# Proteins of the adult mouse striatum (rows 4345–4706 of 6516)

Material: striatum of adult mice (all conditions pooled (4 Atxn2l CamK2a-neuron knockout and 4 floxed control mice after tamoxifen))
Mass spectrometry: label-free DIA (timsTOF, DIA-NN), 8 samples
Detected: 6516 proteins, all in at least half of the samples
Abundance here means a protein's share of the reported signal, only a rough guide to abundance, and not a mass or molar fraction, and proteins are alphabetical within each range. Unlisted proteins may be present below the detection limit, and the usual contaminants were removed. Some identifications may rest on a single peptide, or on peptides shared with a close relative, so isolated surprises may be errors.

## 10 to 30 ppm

| gene | description | organism |
| --- | --- | --- |
| AACS |  |  |
| ABCC4 |  |  |
| ABCG4 |  |  |
| ACOT8 |  |  |
| ACSL5 |  |  |
| AFAP1 |  |  |
| AFF4 |  |  |
| AGPAT4 |  |  |
| AKAP1 |  |  |
| AKAP8L |  |  |
| AKTIP |  |  |
| ALG9 |  |  |
| ANKDD1A |  |  |
| ANKHD1 |  |  |
| ANKRD13D |  |  |
| ANKRD17 |  |  |
| ANO10 |  |  |
| AP3M1 |  |  |
| AP4E1 |  |  |
| APIP |  |  |
| ARAP2 |  |  |
| ARFRP1 |  |  |
| ARHGAP33 |  |  |
| ARHGEF10 |  |  |
| ARHGEF4 |  |  |
| ARRB2 |  |  |
| ATG2A |  |  |
| B4GAT1 |  | Drosophila persimilis |
| BAG1 |  |  |
| BCAT2 |  |  |
| BET1L |  |  |
| BLTP3B |  |  |
| BRAP |  |  |
| BRD3 |  |  |
| BRD4 |  |  |
| BRINP2 |  |  |
| BRIX1 |  |  |
| BZW2 |  |  |
| CABLES2 |  |  |
| CACHD1 |  |  |
| CAMK2N1 |  |  |
| CAMTA2 |  |  |
| CARMIL1 |  |  |
| CASKIN2 |  |  |
| CBL |  |  |
| CC2D1A |  |  |
| ccdc136 | Coiled-coil domain containing 136a | Sparus aurata |
| CCDC28A |  |  |
| CCNT1 |  |  |
| CCNYL1 |  |  |
| CDC27 |  |  |
| CDC40 |  |  |
| CFB |  |  |
| CGNL1 |  |  |
| CHD5 |  |  |
| CLEC2L |  |  |
| CMC4 |  |  |
| CMTR1 |  |  |
| CNNM2 |  |  |
| CNOT2 |  |  |
| CNOT7 |  |  |
| COG5 |  |  |
| COL18A1 |  |  |
| COMMD2 |  |  |
| COX15 |  |  |
| CREB1 |  |  |
| CRH |  |  |
| CSAD |  |  |
| CSTF1 |  |  |
| CTBP2 |  |  |
| CTCF |  |  |
| CWC27 |  |  |
| CWF19L1 |  |  |
| DAP3 |  |  |
| DAPK1 |  |  |
| DARS2 |  |  |
| DBR1 |  |  |
| DCUN1D5 |  |  |
| DCX |  |  |
| DENND5A |  |  |
| DENND5B |  |  |
| DHX29 |  |  |
| DNAJB5 |  |  |
| DNAJC19 |  |  |
| DNAJC27 |  |  |
| DNAL4 |  |  |
| DOCK5 |  |  |
| DPF2 |  |  |
| EARS2 |  |  |
| EBNA1BP2 |  |  |
| EEPD1 |  |  |
| EFHD1 |  |  |
| EHD2 |  |  |
| EIF2B4 |  |  |
| EIF4E2 |  |  |
| EIF6 |  |  |
| ELP1 |  |  |
| EMB |  |  |
| FADS1 |  |  |
| FADS2 |  |  |
| FAF2 |  |  |
| Fam172a | F172A regulator | Pygoscelis papua |
| FAR1 |  |  |
| FCSK |  |  |
| FGFR1 |  |  |
| FHIP1B |  |  |
| FHOD3 |  |  |
| FIG4 |  |  |
| FLRT2 |  |  |
| FYCO1 |  |  |
| GABRA3 |  |  |
| GABRB1 |  |  |
| GABRD |  |  |
| GALNT13 |  |  |
| GANC |  |  |
| GAREM1 |  |  |
| GCSH |  |  |
| GNPNAT1 |  |  |
| GPAA1 |  |  |
| GPALPP1 |  |  |
| GPATCH11 |  |  |
| GRID2IP |  |  |
| GRIN2D |  |  |
| GRK3 |  |  |
| GRK5 |  |  |
| GRSF1 |  |  |
| GUF1 |  |  |
| HABP4 |  |  |
| HBS1L |  |  |
| HCN3 |  |  |
| HSPA14 |  |  |
| HSPB1 |  |  |
| HSPB8 |  |  |
| HSPBP1 |  |  |
| IAH1 |  |  |
| IKBKB |  |  |
| IKBKG |  |  |
| INPP4B |  |  |
| INTS13 |  |  |
| IREB2 |  |  |
| IRF2BP1 |  |  |
| IRF2BP2 |  |  |
| IRS2 |  |  |
| ITGAM |  |  |
| ITGB5 |  |  |
| ITPR3 |  |  |
| KBTBD2 |  |  |
| KBTBD3 |  |  |
| KCNC1 |  |  |
| KCNC2 |  |  |
| KCNQ3 |  |  |
| KCNQ5 |  |  |
| KRR1 |  |  |
| LAMA5 |  |  |
| LARP4B |  |  |
| LGMN |  |  |
| LIG3 |  |  |
| LIMA1 |  |  |
| LMBRD2 |  |  |
| LNPEP |  |  |
| LPCAT4 |  |  |
| LRCH2 |  |  |
| LRP8 |  |  |
| LRRC4C |  |  |
| LRRFIP1 |  |  |
| LRRTM2 |  |  |
| LSM14B |  |  |
| LYRM2 |  |  |
| LZTS1 |  |  |
| MAP3K12 |  |  |
| MAX |  |  |
| MBD2 |  |  |
| MCUB |  |  |
| MED20 |  |  |
| MED29 |  |  |
| MED7 |  |  |
| METTL13 |  |  |
| METTL3 |  |  |
| MFN1 |  |  |
| MID2 |  |  |
| MIOS |  |  |
| MMAB |  |  |
| MOB2 |  |  |
| MORF4L2 |  |  |
| MRPL11 |  |  |
| MRPL17 |  |  |
| MRPL47 |  |  |
| MRPS21 |  |  |
| MRPS31 |  |  |
| MRPS35 |  |  |
| MRPS6 |  |  |
| MRTO4 |  |  |
| MSTO1 |  |  |
| MTCL1 |  |  |
| MTHFD2L |  |  |
| MTIF2 |  |  |
| MTSS1 |  |  |
| MYO9A |  |  |
| NABP2 |  |  |
| NACAD |  |  |
| NACC1 |  |  |
| NADK |  |  |
| NAV3 |  |  |
| NCBP3 |  |  |
| NETO2 |  |  |
| NEURL1B |  |  |
| NIPSNAP3A |  |  |
| NKAIN2 |  |  |
| NME3 |  |  |
| NOP2 |  |  |
| NPR2 |  |  |
| NUB1 |  |  |
| OTULIN |  |  |
| PARN |  |  |
| PARVB |  |  |
| PATL1 |  |  |
| PCDHGC3 |  |  |
| PCDHGC5 |  |  |
| PCMTD1 |  |  |
| PCYT1B |  |  |
| PDE12 |  |  |
| PDE1C |  |  |
| PDIA5 |  |  |
| PELI1 |  |  |
| PELP1 |  |  |
| PEX19 |  |  |
| PGM5 |  |  |
| PI4KB |  |  |
| PIGG |  |  |
| PKP2 |  |  |
| PLEKHG5 |  |  |
| PLEKHO1 |  |  |
| PLIN3 |  |  |
| POP7 |  |  |
| PREX2 |  |  |
| PRKCH |  |  |
| PRKG1 |  |  |
| PRKG2 |  |  |
| PRPF38A |  |  |
| PRPH |  |  |
| PTPDC1 |  |  |
| PTPRE |  |  |
| PTPRM |  |  |
| PUS7 |  |  |
| RAB1B |  |  |
| RBBP5 |  |  |
| RBM4B |  |  |
| RIPOR2 |  |  |
| RLBP1 |  |  |
| RMND1 |  |  |
| RND2 |  |  |
| RNF112 |  |  |
| Rnf113a | Ring finger protein 113A1 | Peromyscus maniculatus |
| RNF150 |  |  |
| RPE |  |  |
| RPF2 |  |  |
| RPS28 |  |  |
| RYR3 |  |  |
| SBNO1 |  |  |
| SCAF8 |  |  |
| SCFD2 |  |  |
| SEC11A |  |  |
| SEC24B |  |  |
| SEMA6D |  |  |
| SERAC1 |  |  |
| SEZ6L2 |  |  |
| SH3RF1 |  |  |
| SHC2 |  |  |
| SHISA6 |  |  |
| SIKE1 |  |  |
| SIN3A |  |  |
| SIPA1L2 |  |  |
| SLAIN2 |  |  |
| SLC15A2 |  |  |
| SLC25A36 |  |  |
| SLC27A2 |  |  |
| SLC38A1 |  |  |
| SLC38A3 |  |  |
| SLC4A5 |  |  |
| SLC6A5 |  |  |
| SLITRK1 |  |  |
| SLITRK4 |  |  |
| SLTM |  |  |
| SMARCB1 |  |  |
| SMARCD3 |  |  |
| SMDT1 |  |  |
| SMG1 |  |  |
| SMYD5 |  |  |
| SNAPIN |  |  |
| SNIP1 |  |  |
| SNX10 |  |  |
| SNX14 |  |  |
| SPCS1 |  |  |
| SPIN1 |  |  |
| SPTA1 |  |  |
| STX17 |  |  |
| STXBP2 |  |  |
| SUPT4H1 |  |  |
| SYNGR3 |  |  |
| SYNJ2 |  |  |
| SYT11 |  |  |
| TACO1 |  |  |
| TAFA1 |  |  |
| TAPT1 |  |  |
| TBCC |  |  |
| TBL2 |  |  |
| TCAF1 |  |  |
| TDRD3 |  |  |
| TDRD7 |  |  |
| TFCP2 |  |  |
| TFE3 |  |  |
| THUMPD3 |  |  |
| TM9SF4 |  |  |
| TMBIM6 |  |  |
| TMEM132A | Transmembrane protein 132A | Pseudonaja textilis |
| TMEM201 | Transmembrane protein 201 isoform X1 | Panthera pardus |
| TMEM214 | Transmembrane protein 214 | Coturnix japonica |
| TMF1 |  |  |
| TNS3 |  |  |
| TOMM40L |  |  |
| TOR1B |  |  |
| TP53BP2 |  |  |
| TRAK1 |  |  |
| TRIM36 |  |  |
| TRIP11 |  |  |
| TRMT10C |  |  |
| TRMT6 |  |  |
| TRRAP |  |  |
| TSPYL4 |  |  |
| TTBK2 |  |  |
| TTLL5 |  |  |
| TUB |  |  |
| UBE2D3 |  |  |
| UBL3 |  |  |
| UBQLN1 |  |  |
| ULK1 |  |  |
| UNC119 |  |  |
| UNC13C |  |  |
| UNC45A |  |  |
| USP11 |  |  |
| USP13 |  |  |
| USP54 |  |  |
| UTP14A |  |  |
| UTP23 |  |  |
| VCAM1 |  |  |
| VEGFA |  |  |
| VEZF1 |  |  |
| WAC |  |  |
| WASHC5 |  |  |
| WIPI1 |  |  |
| XAB2 |  |  |
| XRN1 |  |  |
| YTHDC1 |  |  |
| ZFAND3 |  |  |
| ZFYVE9 |  |  |
| ZMAT2 |  |  |
| ZMYM2 |  |  |
| ZMYND11 |  |  |
| ZNF365 |  |  |
| ZNF385B | Zinc finger protein 385B isoform X9 | Pogona vitticeps |
| ZNFX1 |  |  |
| ZSWIM8 |  |  |